**Equus caballus ARFGAP2 ADP-ribosylation factor GTPase activating protein 2 [ENSECAP00000022333]**

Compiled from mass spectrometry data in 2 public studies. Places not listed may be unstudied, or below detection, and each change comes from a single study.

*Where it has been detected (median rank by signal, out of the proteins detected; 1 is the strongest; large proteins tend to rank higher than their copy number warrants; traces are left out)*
  right ventricle; #2000 of 4600 (1 study)
  right atrium; #2000 of 4800 (1 study)
  left atrium; #2000 of 4500 (1 study)
  left ventricle; #2200 of 4500 (1 study)
  superficial digital flexor tendon; #2800 of 4600 (1 study)
  deep digital flexor tendon; #2700 of 3900 (1 study)